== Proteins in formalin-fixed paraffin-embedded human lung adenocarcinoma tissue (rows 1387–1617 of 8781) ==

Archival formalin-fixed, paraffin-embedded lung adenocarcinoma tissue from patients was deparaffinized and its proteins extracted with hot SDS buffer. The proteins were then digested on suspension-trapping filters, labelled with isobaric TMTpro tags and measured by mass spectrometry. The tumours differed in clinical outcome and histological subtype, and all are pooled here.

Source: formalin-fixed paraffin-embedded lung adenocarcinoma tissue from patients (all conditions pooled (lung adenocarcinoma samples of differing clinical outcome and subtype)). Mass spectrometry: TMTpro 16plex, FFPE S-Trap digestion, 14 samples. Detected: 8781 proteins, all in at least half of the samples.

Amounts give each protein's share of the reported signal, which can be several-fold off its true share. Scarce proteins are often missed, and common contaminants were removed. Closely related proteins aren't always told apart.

rank,gene name,accession,protein,abundance (ppm)
1387,PLS1,Q14651,Plastin-1,130
1388,PMVK,Q15126,Phosphomevalonate kinase,130
1389,SPR,P35270,Sepiapterin reductase,130
1390,CHI3L1,P36222,Chitinase-3-like protein 1,130
1391,RBM17,Q96I25,Splicing factor 45,130
1392,COPE,O14579,Coatomer subunit epsilon,130
1393,MSLN,Q13421,Mesothelin,130
1394,SLTM,Q9NWH9,SAFB-like transcription modulator,130
1395,PGK2,P07205,Phosphoglycerate kinase 2,130
1396,LSM4,Q9Y4Z0,U6 snRNA-associated Sm-like protein LSm4,130
1397,WAS,P42768,Actin nucleation-promoting factor WAS,130
1398,DDAH2,O95865,Putative hydrolase DDAH2,130
1399,CLUH,O75153,Clustered mitochondria protein homolog,130
1400,NMT1,P30419,Glycylpeptide N-tetradecanoyltransferase 1,130
1401,COX5B,P10606,"Cytochrome c oxidase subunit 5B, mitochondrial",130
1402,TECR,Q9NZ01,Very-long-chain enoyl-CoA reductase,130
1403,CSK,P41240,Tyrosine-protein kinase CSK,130
1404,OCIAD1,Q9NX40,OCIA domain-containing protein 1,130
1405,IGKV2D-40,P01614,Immunoglobulin kappa variable 2D-40,130
1406,PMPCB,O75439,Mitochondrial-processing peptidase subunit beta,130
1407,PPP5C,P53041,Serine/threonine-protein phosphatase 5,130
1408,ATP6V1H,Q9UI12,V-type proton ATPase subunit H,130
1409,GNB2,P62879,Guanine nucleotide-binding protein G(I)/G(S)/G(T) subunit beta-2,130
1410,GAK,O14976,Cyclin-G-associated kinase,130
1411,LEMD2,Q8NC56,LEM domain-containing protein 2,130
1412,PDCD10,Q9BUL8,Programmed cell death protein 10,130
1413,EWSR1,Q01844,RNA-binding protein EWS,130
1414,LPP,Q93052,Lipoma-preferred partner,130
1415,LSS,P48449,Lanosterol synthase,130
1416,GALM,Q96C23,Galactose mutarotase,130
1417,DNAJC11,Q9NVH1,DnaJ homolog subfamily C member 11,130
1418,RBM12B,Q8IXT5,RNA-binding protein 12B,130
1419,PAPSS2,O95340,Bifunctional 3'-phosphoadenosine 5'-phosphosulfate synthase 2,130
1420,NUCB2,P80303,Nucleobindin-2,130
1421,SLIRP,Q9GZT3,"SRA stem-loop-interacting RNA-binding protein, mitochondrial",130
1422,RBM47,A0AV96,RNA-binding protein 47,130
1423,MCTS1,Q9ULC4,Malignant T-cell-amplified sequence 1,130
1424,PAK2,Q13177,Serine/threonine-protein kinase PAK 2,130
1425,NIPSNAP2,O75323,Protein NipSnap homolog 2,130
1426,ERGIC1,Q969X5,Endoplasmic reticulum-Golgi intermediate compartment protein 1,130
1427,SERPIND1,P05546,Heparin cofactor 2,130
1428,LSM14A,Q8ND56,Protein LSM14 homolog A,130
1429,DDAH1,O94760,"N(G),N(G)-dimethylarginine dimethylaminohydrolase 1",130
1430,SF3A3,Q12874,Splicing factor 3A subunit 3,130
1431,PGM2L1,Q6PCE3,"Glucose 1,6-bisphosphate synthase",130
1432,ACSS2,Q9NR19,"Acetyl-coenzyme A synthetase, cytoplasmic",130
1433,SYNGR2,O43760,Synaptogyrin-2,130
1434,CRIP1,P50238,Cysteine-rich protein 1,130
1435,NEFM,P07197,Neurofilament medium polypeptide,130
1436,TRIM25,Q14258,E3 ubiquitin/ISG15 ligase TRIM25,130
1437,NME3,Q13232,Nucleoside diphosphate kinase 3,130
1438,GMPPA,Q96IJ6,Mannose-1-phosphate guanylyltransferase regulatory subunit alpha,130
1439,CSNK2A1,P68400,Casein kinase II subunit alpha,130
1440,PCCA,P05165,"Propionyl-CoA carboxylase alpha chain, mitochondrial",130
1441,SYK,P43405,Tyrosine-protein kinase SYK,130
1442,RUFY1,Q96T51,RUN and FYVE domain-containing protein 1,130
1443,YKT6,O15498,Synaptobrevin homolog YKT6,130
1444,GTPBP4,Q9BZE4,GTP-binding protein 4,130
1445,RAP1B,P61224,Ras-related protein Rap-1b,130
1446,ARFGEF1,Q9Y6D6,Brefeldin A-inhibited guanine nucleotide-exchange protein 1,130
1447,SFXN3,Q9BWM7,Sideroflexin-3,130
1448,GLUL,P15104,Glutamine synthetase,130
1449,CKMT1A,P12532,"Creatine kinase U-type, mitochondrial",130
1450,ISYNA1,Q9NPH2,Inositol-3-phosphate synthase 1,130
1451,PSMD4,P55036,26S proteasome non-ATPase regulatory subunit 4,130
1452,SPTBN1,Q01082,"Spectrin beta chain, non-erythrocytic 1",130
1453,DBN1,Q16643,Drebrin,130
1454,ROCK2,O75116,Rho-associated protein kinase 2,130
1455,ITGA2,P17301,Integrin alpha-2,130
1456,BLMH,Q13867,Bleomycin hydrolase,130
1457,ACTL6A,O96019,Actin-like protein 6A,130
1458,IDH3B,O43837,"Isocitrate dehydrogenase [NAD] subunit beta, mitochondrial",130
1459,MUC1,P15941,Mucin-1,130
1460,ARL1,P40616,ADP-ribosylation factor-like protein 1,130
1461,ALDH4A1,P30038,"Delta-1-pyrroline-5-carboxylate dehydrogenase, mitochondrial",130
1462,SORD,Q00796,Sorbitol dehydrogenase,130
1463,PPP1CB,P62140,Serine/threonine-protein phosphatase PP1-beta catalytic subunit,130
1464,FECH,P22830,"Ferrochelatase, mitochondrial",130
1465,WDR44,Q5JSH3,WD repeat-containing protein 44,130
1466,MTA2,O94776,Metastasis-associated protein MTA2,130
1467,MYG1,Q9HB07,MYG1 exonuclease,130
1468,OCIAD2,Q56VL3,OCIA domain-containing protein 2,130
1469,BAX,Q07812,Apoptosis regulator BAX,130
1470,HMGCL,P35914,"Hydroxymethylglutaryl-CoA lyase, mitochondrial",130
1471,ACSL3,O95573,Fatty acid CoA ligase Acsl3,130
1472,PFDN6,O15212,Prefoldin subunit 6,130
1473,ASCC3,Q8N3C0,Activating signal cointegrator 1 complex subunit 3,130
1474,UBXN4,Q92575,UBX domain-containing protein 4,130
1475,UCHL3,P15374,Ubiquitin carboxyl-terminal hydrolase isozyme L3,130
1476,SNW1,Q13573,SNW domain-containing protein 1,130
1477,PTGIS,Q16647,Prostacyclin synthase,130
1478,UBE4A,Q14139,Ubiquitin conjugation factor E4 A,130
1479,LIG3,P49916,DNA ligase 3,130
1480,ALDH5A1,P51649,"Succinate-semialdehyde dehydrogenase, mitochondrial",130
1481,TNS1,Q9HBL0,Tensin-1,130
1482,WDR82,Q6UXN9,WD repeat-containing protein 82,130
1483,RAB25,P57735,Ras-related protein Rab-25,130
1484,P0DOX7,P0DOX7,Immunoglobulin kappa light chain,130
1485,RAD21,O60216,Double-strand-break repair protein rad21 homolog,130
1486,COL4A2,P08572,Collagen alpha-2(IV) chain,130
1487,ROCK1,Q13464,Rho-associated protein kinase 1,130
1488,TRMT10C,Q7L0Y3,tRNA methyltransferase 10 homolog C,130
1489,TMED9,Q9BVK6,Transmembrane emp24 domain-containing protein 9,130
1490,NADK2,Q4G0N4,"NAD kinase 2, mitochondrial",130
1491,DCPS,Q96C86,m7GpppX diphosphatase,130
1492,LSM6,P62312,U6 snRNA-associated Sm-like protein LSm6,130
1493,HSDL2,Q6YN16,Hydroxysteroid dehydrogenase-like protein 2,120
1494,ARHGAP18,Q8N392,Rho GTPase-activating protein 18,120
1495,ZRANB2,O95218,Zinc finger Ran-binding domain-containing protein 2,120
1496,ZFR,Q96KR1,Zinc finger RNA-binding protein,120
1497,AIMP2,Q13155,Aminoacyl tRNA synthase complex-interacting multifunctional protein 2,120
1498,SNRNP40,Q96DI7,U5 small nuclear ribonucleoprotein 40 kDa protein,120
1499,TAPBP,O15533,Tapasin,120
1500,H6PD,O95479,GDH/6PGL endoplasmic bifunctional protein,120
1501,MYO9B,Q13459,Unconventional myosin-IXb,120
1502,TNXB,P22105,Tenascin-X,120
1503,TSN,Q15631,Translin,120
1504,TCIRG1,Q13488,V-type proton ATPase 116 kDa subunit a 3,120
1505,IDE,P14735,Insulin-degrading enzyme,120
1506,STX7,O15400,Syntaxin-7,120
1507,TXNDC17,Q9BRA2,Thioredoxin domain-containing protein 17,120
1508,VAC14,Q08AM6,Protein VAC14 homolog,120
1509,MAP1A,P78559,Microtubule-associated protein 1A,120
1510,CUL2,Q13617,Cullin-2,120
1511,SARG,Q9BW04,Specifically androgen-regulated gene protein,120
1512,BCKDHA,P12694,"2-oxoisovalerate dehydrogenase subunit alpha, mitochondrial",120
1513,SNRPG,P62308,Small nuclear ribonucleoprotein G,120
1514,ABHD11,Q8NFV4,sn-1-specific diacylglycerol lipase ABHD11,120
1515,SH3BP1,Q9Y3L3,SH3 domain-binding protein 1,120
1516,STAT2,P52630,Signal transducer and activator of transcription 2,120
1517,PRPSAP2,O60256,Phosphoribosyl pyrophosphate synthase-associated protein 2,120
1518,CRNKL1,Q9BZJ0,Crooked neck-like protein 1,120
1519,VPS29,Q9UBQ0,Vacuolar protein sorting-associated protein 29,120
1520,TMX1,Q9H3N1,Thioredoxin-related transmembrane protein 1,120
1521,RAVER1,Q8IY67,Ribonucleoprotein PTB-binding 1,120
1522,MON2,Q7Z3U7,Protein MON2 homolog,120
1523,NUCKS1,Q9H1E3,Nuclear ubiquitous casein and cyclin-dependent kinase substrate 1,120
1524,SUPT6H,Q7KZ85,Transcription elongation factor SPT6,120
1525,ALDH16A1,Q8IZ83,Aldehyde dehydrogenase family 16 member A1,120
1526,IL16,Q14005,Pro-interleukin-16,120
1527,DDX18,Q9NVP1,ATP-dependent RNA helicase DDX18,120
1528,CRIP2,P52943,Cysteine-rich protein 2,120
1529,RAB27A,P51159,Ras-related protein Rab-27A,120
1530,LSM8,O95777,U6 snRNA-associated Sm-like protein LSm8,120
1531,TUBB6,Q9BUF5,Tubulin beta-6 chain,120
1532,ADK,P55263,Adenosine kinase,120
1533,ACTR1A,P61163,Alpha-centractin,120
1534,RBM3,P98179,RNA-binding protein 3,120
1535,TOM1,O60784,Target of Myb1 membrane trafficking protein,120
1536,THOP1,P52888,Thimet oligopeptidase,120
1537,PXDN,Q92626,Peroxidasin homolog,120
1538,ANKFY1,Q9P2R3,Rabankyrin-5,120
1539,EIF3M,Q7L2H7,Eukaryotic translation initiation factor 3 subunit M,120
1540,HACD3,Q9P035,Very-long-chain (3R)-3-hydroxyacyl-CoA dehydratase 3,120
1541,ACTA2,P62736,"Actin, aortic smooth muscle",120
1542,SUN2,Q9UH99,SUN domain-containing protein 2,120
1543,DBI,P07108,Acyl-CoA-binding protein,120
1544,UBE2O,Q9C0C9,(E3-independent) E2 ubiquitin-conjugating enzyme,120
1545,RNF40,O75150,E3 ubiquitin-protein ligase BRE1B,120
1546,PLA2G4A,P47712,Cytosolic phospholipase A2,120
1547,MYLK,Q15746,"Myosin light chain kinase, smooth muscle",120
1548,MARCKS,P29966,Myristoylated alanine-rich C-kinase substrate,120
1549,STOML2,Q9UJZ1,"Stomatin-like protein 2, mitochondrial",120
1550,UBR5,O95071,E3 ubiquitin-protein ligase UBR5,120
1551,PDIA5,Q14554,Protein disulfide-isomerase A5,120
1552,DIS3,Q9Y2L1,Exosome complex exonuclease RRP44,120
1553,DDX27,Q96GQ7,Probable ATP-dependent RNA helicase DDX27,120
1554,NAT10,Q9H0A0,RNA cytidine acetyltransferase,120
1555,RABGGTA,Q92696,Geranylgeranyl transferase type-2 subunit alpha,120
1556,PTK7,Q13308,Inactive tyrosine-protein kinase 7,120
1557,SORL1,Q92673,Sortilin-related receptor,120
1558,PHF5A,Q7RTV0,PHD finger-like domain-containing protein 5A,120
1559,AP1M1,Q9BXS5,AP-1 complex subunit mu-1,120
1560,PADI4,Q9UM07,Protein-arginine deiminase type-4,120
1561,TXLNA,P40222,Alpha-taxilin,120
1562,EDC4,Q6P2E9,Enhancer of mRNA-decapping protein 4,120
1563,INA,Q16352,Alpha-internexin,120
1564,SEC24A,O95486,Protein transport protein Sec24A,120
1565,LAMP2,P13473,Lysosome-associated membrane glycoprotein 2,120
1566,CLPP,Q16740,"ATP-dependent Clp protease proteolytic subunit, mitochondrial",120
1567,DNAJC7,Q99615,DnaJ homolog subfamily C member 7,120
1568,PSIP1,O75475,PC4 and SFRS1-interacting protein,120
1569,HGS,O14964,Hepatocyte growth factor-regulated tyrosine kinase substrate,120
1570,NAP1L4,Q99733,Nucleosome assembly protein 1-like 4,120
1571,NSDHL,Q15738,"Sterol-4-alpha-carboxylate 3-dehydrogenase, decarboxylating",120
1572,BIRC6,Q9NR09,Dual E2 ubiquitin-conjugating enzyme/E3 ubiquitin-protein ligase BIRC6,120
1573,PGM5,Q15124,Phosphoglucomutase-like protein 5,120
1574,NHLRC2,Q8NBF2,NHL repeat-containing protein 2,120
1575,SEC13,P55735,Protein SEC13 homolog,120
1576,PSMD14,O00487,26S proteasome non-ATPase regulatory subunit 14,120
1577,WBP11,Q9Y2W2,WW domain-binding protein 11,120
1578,RSU1,Q15404,Ras suppressor protein 1,120
1579,SLC12A2,P55011,Solute carrier family 12 member 2,120
1580,NUP107,P57740,Nuclear pore complex protein Nup107,120
1581,IPO4,Q8TEX9,Importin-4,120
1582,SKIC2,Q15477,Superkiller complex protein 2,120
1583,VBP1,P61758,Prefoldin subunit 3,120
1584,HNRNPC,P07910,Heterogeneous nuclear ribonucleoproteins C1/C2,120
1585,EXOC2,Q96KP1,Exocyst complex component 2,120
1586,CCDC6,Q16204,Coiled-coil domain-containing protein 6,120
1587,TPMT,P51580,Thiopurine S-methyltransferase,120
1588,COX6B1,P14854,Cytochrome c oxidase subunit 6B1,120
1589,NUP153,P49790,Nuclear pore complex protein Nup153,120
1590,EIF6,P56537,Eukaryotic translation initiation factor 6,120
1591,MPRIP,Q6WCQ1,Myosin phosphatase Rho-interacting protein,120
1592,DPP9,Q86TI2,Dipeptidyl peptidase 9,120
1593,CPSF7,Q8N684,Cleavage and polyadenylation specificity factor subunit 7,120
1594,C8G,P07360,Complement component C8 gamma chain,120
1595,ADH1B,P00325,All-trans-retinol dehydrogenase [NAD(+)] ADH1B,120
1596,AIF1,P55008,Allograft inflammatory factor 1,120
1597,ACY1,Q03154,Aminoacylase-1,120
1598,SUN1,O94901,SUN domain-containing protein 1,120
1599,HEBP2,Q9Y5Z4,Heme-binding protein 2,120
1600,SNX5,Q9Y5X3,Sorting nexin-5,120
1601,MRPS22,P82650,Small ribosomal subunit protein mS22,120
1602,EIF3K,Q9UBQ5,Eukaryotic translation initiation factor 3 subunit K,120
1603,USP10,Q14694,Ubiquitin carboxyl-terminal hydrolase 10,120
1604,GALE,Q14376,UDP-glucose 4-epimerase,120
1605,INF2,Q27J81,Inverted formin-2,120
1606,TMEM33,P57088,Transmembrane protein 33,120
1607,PSMD7,P51665,26S proteasome non-ATPase regulatory subunit 7,120
1608,GSPT1,P15170,Eukaryotic peptide chain release factor GTP-binding subunit ERF3A,120
1609,CMBL,Q96DG6,Carboxymethylenebutenolidase homolog,120
1610,PCBD1,P61457,Pterin-4-alpha-carbinolamine dehydratase,120
1611,UBA3,Q8TBC4,NEDD8-activating enzyme E1 catalytic subunit,120
1612,NAP1L1,P55209,Nucleosome assembly protein 1-like 1,120
1613,XPO5,Q9HAV4,Exportin-5,120
1614,EIF2B4,Q9UI10,Translation initiation factor eIF2B subunit delta,120
1615,TOMM40,O96008,Mitochondrial import receptor subunit TOM40 homolog,120
1616,ACSL4,O60488,Long-chain-fatty-acid--CoA ligase 4,120
1617,FABP3,P05413,"Fatty acid-binding protein, heart",120